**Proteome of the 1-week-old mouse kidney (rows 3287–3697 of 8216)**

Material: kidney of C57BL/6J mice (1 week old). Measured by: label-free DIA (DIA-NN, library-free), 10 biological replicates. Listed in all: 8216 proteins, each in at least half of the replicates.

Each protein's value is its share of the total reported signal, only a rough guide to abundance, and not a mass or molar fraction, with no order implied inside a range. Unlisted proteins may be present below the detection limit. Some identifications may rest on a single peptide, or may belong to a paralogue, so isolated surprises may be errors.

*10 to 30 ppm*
gene	protein
Aamdc	Mth938 domain-containing protein
Abcf3	ATP-binding cassette sub-family F member 3
Abhd12	Lysophosphatidylserine lipase ABHD12
Abraxas2	BRISC complex subunit Abraxas 2
Acox3	Peroxisomal acyl-coenzyme A oxidase 3
Acsl5	Long-chain-fatty-acid--CoA ligase 5
Acsm5	Acyl-coenzyme A synthetase ACSM5, mitochondrial
Actl6b	Actin-like protein 6B
Actr1b	Beta-centractin
Adgrg1	Adhesion G-protein coupled receptor G1
Adnp	Activity-dependent neuroprotector homeobox protein
Agfg1	Arf-GAP domain and FG repeat-containing protein 1
Akr1c14	3-alpha-hydroxysteroid dehydrogenase type 1
Akr1c21	Aldo-keto reductase family 1 member C21
Aldh1a3	Retinaldehyde dehydrogenase 3
Anapc1	Anaphase-promoting complex subunit 1
Anapc4	Anaphase-promoting complex subunit 4
Anks4b	Ankyrin repeat and SAM domain-containing protein 4B
Ap3s1	AP-3 complex subunit sigma-1
Apob	Apolipoprotein B-100
Apoc2	Apolipoprotein C-II
Arfgap1	ADP-ribosylation factor GTPase-activating protein 1
Arfgef2	Brefeldin A-inhibited guanine nucleotide-exchange protein 2
Arhgef26	Rho guanine nucleotide exchange factor (GEF) 26
Arih1	E3 ubiquitin-protein ligase ARIH1
Arxes1/Arxes2	Adipocyte-related X-chromosome expressed sequence 1
Asb9	Ankyrin repeat and SOCS box protein 9
Asf1a	Histone chaperone ASF1A
Aspscr1	Tether containing UBX domain for GLUT4
Asrgl1	Isoaspartyl peptidase/L-asparaginase
Asxl1	Polycomb group protein ASXL1
Atad2b	ATPase family, AAA domain-containing 2B
Atp2c1	Calcium-transporting ATPase type 2C member 1
Atp6v1g3	V-type proton ATPase subunit G 3
Bccip	BRCA2 and CDKN1A-interacting protein
Bid	BH3-interacting domain death agonist
Birc6	Dual E2 ubiquitin-conjugating enzyme/E3 ubiquitin-protein ligase BIRC6
Bpifa3	BPI fold-containing family A member 3
Brox	BRO1 domain-containing protein BROX
C4b	Complement C4-B
Calml4	Calmodulin-like protein 4
Casp7	Caspase-7
Ccdc124	Coiled-coil domain-containing protein 124
Ccdc22	Coiled-coil domain-containing protein 22
Ccdc6	Coiled-coil domain-containing protein 6
Ccdc93	Coiled-coil domain-containing protein 93
Ccnk	Cyclin-K
Cd2bp2	CD2 antigen cytoplasmic tail-binding protein 2
Cd47	Leukocyte surface antigen CD47
Cdc26	Anaphase-promoting complex subunit CDC26
Cdc42ep1	Cdc42 effector protein 1
Cdc73	Parafibromin
Cdhr2	Cadherin-related family member 2
Cdhr5	Cadherin-related family member 5
Cdk6	Cyclin-dependent kinase 6
Ces2c	Acylcarnitine hydrolase
Cfi	Complement factor I
Chil3	Chitinase-like protein 3
Chmp2b	Charged multivesicular body protein 2b
Chordc1	Cysteine and histidine-rich domain-containing protein 1
Ciao2b	Cytosolic iron-sulfur assembly component 2B
Cisd3	CDGSH iron-sulfur domain-containing protein 3, mitochondrial
Clasp1	CLIP-associating protein 1
Clic6	Chloride intracellular channel protein 6
Clns1a	Methylosome subunit pICln
Coa6	Cytochrome c oxidase assembly factor 6 homolog
Cog5	Conserved oligomeric Golgi complex subunit 5
Cog6	Conserved oligomeric Golgi complex subunit 6
Commd4	COMM domain-containing protein 4
Cox14	Cytochrome c oxidase assembly protein COX14
Cplx2	Complexin-2
Cpsf2	Cleavage and polyadenylation specificity factor subunit 2
Crnkl1	Crooked neck-like protein 1
Crocc	Rootletin
Cryzl1	Quinone oxidoreductase-like protein 1
Csrp3	Cysteine and glycine-rich protein 3
Ctcf	Transcriptional repressor CTCF
Ctsc	Dipeptidyl peptidase 1
Cutc	Copper homeostasis protein cutC homolog
Cwc15	Spliceosome-associated protein CWC15 homolog
Cyp4a14	Cytochrome P450 4A14
Dcaf7	DDB1- and CUL4-associated factor 7
Dclk2	Serine/threonine-protein kinase DCLK2
Dctn5	Dynactin subunit 5
Ddc	Aromatic-L-amino-acid decarboxylase
Dhcr7	7-dehydrocholesterol reductase
Dhrs7b	Dehydrogenase/reductase SDR family member 7B
Dhx30	ATP-dependent RNA helicase DHX30
Dis3l2	DIS3-like exonuclease 2
Dlgap4	Disks large-associated protein 4
Dmxl1	DmX-like protein 1
Dnajc1	DnaJ homolog subfamily C member 1
Dnajc19	Mitochondrial import inner membrane translocase subunit TIM14
Dnajc9	DnaJ homolog subfamily C member 9
Dock9	Dedicator of cytokinesis protein 9
Dpysl4	Dihydropyrimidinase-related protein 4
Drc3	Dynein regulatory complex subunit 3
Dsg2	Desmoglein-2
Ecsit	Evolutionarily conserved signaling intermediate in Toll pathway, mitochondrial
Efemp2	EGF-containing fibulin-like extracellular matrix protein 2
Efnb1	Ephrin-B1
Eif2b3	Eukaryotic translation initiation factor 2B, subunit 3
Eif2b4	Translation initiation factor eIF2B subunit delta
Elac2	Zinc phosphodiesterase ELAC protein 2
Emc10	ER membrane protein complex subunit 10
Emc3	ER membrane protein complex subunit 3
Eml1	Echinoderm microtubule-associated protein-like 1
Enpp3	Ectonucleotide pyrophosphatase/phosphodiesterase family member 3
Entpd1	Ectonucleoside triphosphate diphosphohydrolase 1
Ephb1	Ephrin type-B receptor 1
Epn1	Epsin-1
Eps15	Epidermal growth factor receptor substrate 15
Erc1	ELKS/Rab6-interacting/CAST family member 1
Eri3	ERI1 exoribonuclease 3
Exoc1	Exocyst complex component 1
Exoc4	Exocyst complex component 4
Exosc6	Exosome complex component MTR3
Exosc7	Exosome complex exonuclease RRP42
Exosc8	Exosome complex component RRP43
Faah	Fatty-acid amide hydrolase 1
Fam107b	Protein FAM107B
Fam114a2	Protein FAM114A2
Fam234a	Protein FAM234A
Fam50a	Protein FAM50A
Fam98c	Family with sequence similarity 98, member C
Fggy	FGGY carbohydrate kinase domain-containing protein
Fhod1	FH1/FH2 domain-containing protein 1
Fkbp11	Peptidyl-prolyl cis-trans isomerase FKBP11
Fnbp1l	Formin-binding protein 1-like
Fxr2	RNA-binding protein FXR2
Gabarapl1	Gamma-aminobutyric acid receptor-associated protein-like 1
Galnt1	Polypeptide N-acetylgalactosaminyltransferase 1
Galt	Galactose-1-phosphate uridylyltransferase
Gapvd1	GTPase-activating protein and VPS9 domain-containing protein 1
Gatad2b	Transcriptional repressor p66-beta
Gba1	Lysosomal acid glucosylceramidase
Gde1	Glycerophosphodiester phosphodiesterase 1
Gemin5	Gem-associated protein 5
Gfm2	Ribosome-releasing factor 2, mitochondrial
Git2	ARF GTPase-activating protein GIT2
Glmp	Glycosylated lysosomal membrane protein
Gltp	Glycolipid transfer protein
Gmppa	Mannose-1-phosphate guanylyltransferase regulatory subunit alpha
Gng11	Guanine nucleotide-binding protein G(I)/G(S)/G(O) subunit gamma-11
Golph3	Golgi phosphoprotein 3
Golt1b	Vesicle transport protein GOT1B
Gpaa1	GPI-anchor transamidase component GPAA1
Gpx8	Probable glutathione peroxidase 8
Grcc10	Protein C10
Grsf1	G-rich sequence factor 1
Gtf2f2	General transcription factor IIF subunit 2
Gtpbp4	GTP-binding protein 4
Guk1	Guanylate kinase
Gulp1	PTB domain-containing engulfment adapter protein 1
H2-Q10	H-2 class I histocompatibility antigen, Q10 alpha chain
Hacd2	Very-long-chain (3R)-3-hydroxyacyl-CoA dehydratase 2
Hars2	Histidine--tRNA ligase, mitochondrial
Hectd1	E3 ubiquitin-protein ligase HECTD1
Herc4	Probable E3 ubiquitin-protein ligase HERC4
Hgsnat	Heparan-alpha-glucosaminide N-acetyltransferase
Hipk3	Homeodomain-interacting protein kinase 3
Hoxd8	Homeobox protein Hox-D8
Hsd3b6	3 beta-hydroxysteroid dehydrogenase/Delta 5-->4-isomerase type 6
Htra2	Serine protease HTRA2, mitochondrial
Ica1	Islet cell autoantigen 1
Icam1	Intercellular adhesion molecule 1
Ier3ip1	Immediate early response 3-interacting protein 1
Ifi35	Interferon-induced 35 kDa protein homolog
Igf1r	Insulin-like growth factor 1 receptor
Igkv1-110	Immunoglobulin kappa variable 1-99
Igkv5-39	Immunoglobulin kappa variable 5-39
Ikbip	Inhibitor of nuclear factor kappa-B kinase-interacting protein
Ikbkb	Inhibitor of nuclear factor kappa-B kinase subunit beta
Ilkap	Integrin-linked kinase-associated serine/threonine phosphatase 2C
Ints1	Integrator complex subunit 1
Ints7	Integrator complex subunit 7
Irf3	Interferon regulatory factor 3
Itga5	Integrin alpha-5
Itih1	Inter-alpha-trypsin inhibitor heavy chain H1
Itih3	Inter-alpha-trypsin inhibitor heavy chain H3
Itih4	Inter alpha-trypsin inhibitor, heavy chain 4
Itm2b	Integral membrane protein 2B
Itsn1	Intersectin-1
Iws1	Protein IWS1 homolog
Kif19	Kinesin-like protein KIF19
Lama2	Laminin subunit alpha-2
Lmod3	Leiomodin-3
Lnx1	E3 ubiquitin-protein ligase LNX
Lonp2	Lon protease homolog 2, peroxisomal
Lrrc38	Leucine-rich repeat-containing protein 38
Lrrc7	Leucine-rich repeat-containing protein 7
Lsm12	Protein LSM12
Lsp1	Lymphocyte-specific protein 1
Ly6a	Lymphocyte antigen 6A-2/6E-1
Map2	Microtubule-associated protein 2
Map7	Ensconsin
Map7d1	MAP7 domain-containing protein 1
Mapk6	Mitogen-activated protein kinase 6
Mapk9	Mitogen-activated protein kinase 9
Mark2	Serine/threonine-protein kinase MARK2
Mbd1	Methyl-CpG-binding domain protein 1
Mboat7	Membrane-bound acylglycerophosphatidylinositol O-acyltransferase MBOAT7
Mcat	Malonyl-CoA-acyl carrier protein transacylase, mitochondrial
Mcfd2	Multiple coagulation factor deficiency protein 2 homolog
Meis1	Homeobox protein Meis1
Mfap4	Microfibril-associated glycoprotein 4
Mfsd1	Lysosomal dipeptide transporter MFSD1
Mfsd10	Major facilitator superfamily domain-containing protein 10
Mfsd4b1	Sodium-dependent glucose transporter 1A
Mgll	Monoglyceride lipase
Mia3	Transport and Golgi organization protein 1 homolog
Mipep	Mitochondrial intermediate peptidase
Mms19	MMS19 nucleotide excision repair protein homolog
Mospd2	Motile sperm domain-containing protein 2
Mpv17	Mitochondrial inner membrane protein Mpv17
Mrpl14	Large ribosomal subunit protein uL14m
Mrpl15	Large ribosomal subunit protein uL15m
Mrpl16	Large ribosomal subunit protein uL16m
Mrpl2	Large ribosomal subunit protein uL2m
Mrpl34	Large ribosomal subunit protein bL34m
Mrpl40	Large ribosomal subunit protein mL40
Mrps18b	Small ribosomal subunit protein mS40
Mrps2	Small ribosomal subunit protein uS2m
Mrps30	Large ribosomal subunit protein mL65
Mrps31	Small ribosomal subunit protein mS31
Mrps35	Small ribosomal subunit protein mS35
Mtmr2	Phosphatidylinositol-3,5-bisphosphate 3-phosphatase MTMR2
Mvd	Diphosphomevalonate decarboxylase
Mxra7	Matrix-remodeling-associated protein 7
Ncbp3	Nuclear cap-binding protein subunit 3
Ndufaf1	Complex I intermediate-associated protein 30, mitochondrial
Ndufaf2	NADH dehydrogenase [ubiquinone] 1 alpha subcomplex assembly factor 2
Ndufaf7	Protein arginine methyltransferase NDUFAF7, mitochondrial
Necap1	Adaptin ear-binding coat-associated protein 1
Nelfb	Negative elongation factor B
Nelfcd	Negative elongation factor D
Nfyb	Nuclear transcription factor Y subunit beta
Nmnat3	Nicotinamide/nicotinic acid mononucleotide adenylyltransferase 3
Nox4	NADPH oxidase 4
Nr2f6	Nuclear receptor subfamily 2 group F member 6
Nras	GTPase NRas
Nrf1	Nuclear respiratory factor 1
Nup35	Nucleoporin NUP35
Nup58	Nucleoporin p58/p45
Otulin	Ubiquitin thioesterase otulin
Oxnad1	Oxidoreductase NAD-binding domain-containing protein 1
P3h2	Prolyl 3-hydroxylase 2
P4ha2	Prolyl 4-hydroxylase subunit alpha-2
Pacs1	Phosphofurin acidic cluster sorting protein 1
Pacsin1	Protein kinase C and casein kinase substrate in neurons protein 1
Pald1	Paladin
Pals1	Protein PALS1
Pax7	Paired box protein Pax-7
Pbp2	Phosphatidylethanolamine-binding protein 2
Pcyox1l	Prenylcysteine oxidase 1-like
Pdia2	Protein disulfide-isomerase A2
Pdlim4	PDZ and LIM domain protein 4
Pdzd11	PDZ domain-containing protein 11
Pgm5	Phosphoglucomutase-like protein 5
Phactr4	Phosphatase and actin regulator 4
Phc2	Polyhomeotic-like protein 2
Phox2b	Paired mesoderm homeobox protein 2B
Pip4p1	Type 1 phosphatidylinositol 4,5-bisphosphate 4-phosphatase
Pip5k1c	Phosphatidylinositol 4-phosphate 5-kinase type-1 gamma
Pisd	Phosphatidylserine decarboxylase proenzyme, mitochondrial
Plcb3	1-phosphatidylinositol 4,5-bisphosphate phosphodiesterase beta-3
Plgrkt	Plasminogen receptor (KT)
Plod2	Procollagen-lysine,2-oxoglutarate 5-dioxygenase 2
Plscr1	Phospholipid scramblase 1
Pofut1	GDP-fucose protein O-fucosyltransferase 1
Poglut2	Protein O-glucosyltransferase 2
Polr2h	DNA-directed RNA polymerases I, II, and III subunit RPABC3
Ppfia1	Ppfia1 protein
Ppie	Peptidyl-prolyl cis-trans isomerase E
Ppm1f	Protein phosphatase 1F
Ppp1r14a	Protein phosphatase 1 regulatory subunit 14A
Ppp1r21	Protein phosphatase 1 regulatory subunit 21
Ppp1r8	Nuclear inhibitor of protein phosphatase 1
Ppp2r5e	Serine/threonine-protein phosphatase 2A 56 kDa regulatory subunit epsilon isoform
Ppp4r1	Serine/threonine-protein phosphatase 4 regulatory subunit 1
Praf2	PRA1 family protein 2
Prkaa2	5'-AMP-activated protein kinase catalytic subunit alpha-2
Prkca	Protein kinase C alpha type
Prodh	Proline dehydrogenase 1, mitochondrial
Prom1	Prominin-1
Prorsd1	Prolyl-tRNA synthetase associated domain-containing protein 1
Prp4k	Serine/threonine-protein kinase PRP4 homolog
Ptges	Prostaglandin E synthase
Ptpn1	Tyrosine-protein phosphatase non-receptor type 1
Ptpn6	Tyrosine-protein phosphatase non-receptor type 6
Ptpra	Receptor-type tyrosine-protein phosphatase alpha
Pum2	Pumilio homolog 2
Pxdn	Peroxidasin homolog
Pyroxd2	Pyridine nucleotide-disulfide oxidoreductase domain-containing protein 2
Q8C3W1	Uncharacterized protein C1orf198 homolog
Qrich1	Transcriptional regulator QRICH1
Rab11fip3	Rab11 family-interacting protein 3
Rab11fip5	Rab11 family-interacting protein 5
Rab9a	Ras-related protein Rab-9A
Rabac1	Prenylated Rab acceptor protein 1
Rabgap1l	Rab GTPase-activating protein 1-like
Rad23a	UV excision repair protein RAD23 homolog A
Rbfox2	RNA binding protein fox-1 homolog 2
Rbm15	RNA-binding protein 15
Rbm22	Pre-mRNA-splicing factor RBM22
Rbm26	RNA-binding protein 26
Rbm42	RNA-binding protein 42
Rcsd1	CapZ-interacting protein
Rela	Transcription factor p65
Rexo2	Oligoribonuclease, mitochondrial
Rfc2	Replication factor C subunit 2
Rfc4	Replication factor C subunit 4
Rfc5	Replication factor C subunit 5
Rimoc1	RAB7A-interacting MON1-CCZ1 complex subunit 1
Rnasek	Ribonuclease kappa
Rnf181	E3 ubiquitin-protein ligase RNF181
RO60	RNA-binding protein Ro60
Rpe	Ribulose-phosphate 3-epimerase
Rps6kb1	Ribosomal protein S6 kinase beta-1
Rsl1d1	Ribosomal L1 domain-containing protein 1
S100a1	Protein S100-A1
Safb2	Scaffold attachment factor B2
Scamp4	Secretory carrier-associated membrane protein 4
Sdf2l1	Stromal cell-derived factor 2-like protein 1
Sec16a	Protein transport protein Sec16A
Serpine2	Glia-derived nexin
Serping1	Plasma protease C1 inhibitor
Sestd1	SEC14 domain and spectrin repeat-containing protein 1
Sh3bp1	SH3 domain-binding protein 1
Sh3pxd2b	SH3 and PX domain-containing protein 2B
Siae	Sialate O-acetylesterase
Sil1	Nucleotide exchange factor SIL1
Sin3a	Paired amphipathic helix protein Sin3a
Slc12a9	Solute carrier family 12 member 9
Slc22a12	Solute carrier family 22 member 12
Slc25a22	Mitochondrial glutamate carrier 1
Slc27a1	Long-chain fatty acid transport protein 1
Slc29a1	Equilibrative nucleoside transporter 1
Slc30a9	Proton-coupled zinc antiporter SLC30A9, mitochondrial
Slc4a1	Band 3 anion transport protein
Slc5a9	Sodium/glucose cotransporter 4
Slc6a20b	Sodium- and chloride-dependent transporter XTRP3B
Slmap	Sarcolemmal membrane-associated protein
Smarcd2	SWI/SNF-related matrix-associated actin-dependent regulator of chromatin subfamily D member 2
Smyd5	Protein-lysine N-trimethyltransferase SMYD5
Snap29	Synaptosomal-associated protein 29
Snf8	Vacuolar-sorting protein SNF8
Snta1	Alpha-1-syntrophin
Spg21	Maspardin
Sptbn2	Spectrin beta chain
Ssu72	RNA polymerase II subunit A C-terminal domain phosphatase SSU72
Stag1	Cohesin subunit SA-1
Stat5b	Signal transducer and activator of transcription 5B
Strbp	Spermatid perinuclear RNA-binding protein
Strn4	Striatin-4
Stx3	Syntaxin-3
Stx8	Syntaxin-8
Stxbp3	Syntaxin-binding protein 3
Sumf2	Inactive C-alpha-formylglycine-generating enzyme 2
Swap70	Switch-associated protein 70
Sympk	Symplekin
Taar5	Trace amine-associated receptor 5
Taf15	TAF15 RNA polymerase II, TATA box binding protein (TBP)-associated factor
Tamm41	Phosphatidate cytidylyltransferase, mitochondrial
Tars3	Threonine--tRNA ligase 2, cytoplasmic
Tbcd	Tubulin-specific chaperone D
Tbrg4	FAST kinase domain-containing protein 4
Tfip11	Tuftelin-interacting protein 11
Thap4	Peroxynitrite isomerase THAP4
Thbd	Thrombomodulin
Thbs1	Thrombospondin-1
Thoc6	THO complex subunit 6 homolog
Tiam1	Rho guanine nucleotide exchange factor TIAM1
Timm23	Mitochondrial import inner membrane translocase subunit Tim23
Tmed1	Transmembrane emp24 domain-containing protein 1
Tmed5	Transmembrane emp24 domain-containing protein 5
Tprg1l	Tumor protein p63-regulated gene 1-like protein
Trappc1	Trafficking protein particle complex subunit 1
Trappc6b	Trafficking protein particle complex subunit 6B
Tspan31	Tetraspanin-31
Tspan6	Tetraspanin-6
Ttc39b	Tetratricopeptide repeat protein 39B
Txn2	Thioredoxin, mitochondrial
Ube3c	Ubiquitin-protein ligase E3C
Ube4b	Ubiquitin conjugation factor E4 B
Ubqln4	Ubiquilin-4
Ugt2b34	UDP-glucuronosyltransferase
Upp1	Uridine phosphorylase 1
Usp24	Ubiquitin carboxyl-terminal hydrolase 24
Vamp7	Vesicle-associated membrane protein 7
Vezf1	Vascular endothelial zinc finger 1
Vps26c	Vacuolar protein sorting-associated protein 26C
Vps52	Vacuolar protein sorting-associated protein 52 homolog
Vti1a	Vesicle transport through interaction with t-SNAREs homolog 1A
Vti1b	Vesicle transport through interaction with t-SNAREs homolog 1B
Washc1	WASH complex subunit 1
Wdfy1	WD repeat and FYVE domain-containing protein 1
Wdr11	WD repeat-containing protein 11
Wdr26	WD repeat-containing protein 26
Wdr37	WD repeat-containing protein 37
Wnk3	Serine/threonine-protein kinase WNK3
Xpo4	Exportin-4
Xrcc1	DNA repair protein XRCC1
Yif1b	Protein YIF1B
Yipf4	Protein YIPF4
Ylpm1	YLP motif-containing protein 1
Yy1	Transcriptional repressor protein YY1
Zfr	Zinc finger RNA-binding protein
Znf22	Zinc finger protein 22
Znf512	Zinc finger protein 512
Znrd2	Protein ZNRD2